# TG 17:0_18:1_22:6

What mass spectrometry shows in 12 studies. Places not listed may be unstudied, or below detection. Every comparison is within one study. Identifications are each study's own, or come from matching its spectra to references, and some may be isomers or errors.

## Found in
liver (Mus musculus); 5 studies
Angus cells (Canis lupus familiaris); 1 study
C2 cells (Canis lupus familiaris); 1 study
CMT12 cells (Canis lupus familiaris); 1 study
CMT27 cells (Canis lupus familiaris); 1 study
skeletal muscle (Danio rerio); 1 study
whole body (Haemonchus contortus); 1 study
white adipose tissue (Homo sapiens); 1 study
adrenal gland (Mus musculus); 1 study
brown adipose tissue (Mus musculus); 1 study
ear skin (Mus musculus); 1 study
skeletal muscle (Mus musculus); 1 study
lung airways (Mus musculus); 1 study
blood plasma (Mus musculus); 1 study
liver tumor (Mus musculus); 1 study

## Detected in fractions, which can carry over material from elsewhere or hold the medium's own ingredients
heart, mitochondria (Mus musculus); 1 study

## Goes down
pansteatitis-affected vs healthy, in males, in plasma of wild male Mozambique tilapia: 1.8-fold (n=13)
hepatocyte-specific Fitm2 knockout vs floxed control, in liver of chow-fed mice: 2.2-fold (n=5)
house dust mite sensitization vs saline, filtered air, in microdissected lung airways of adult male BALB/c mice: 1.9-fold (n=8)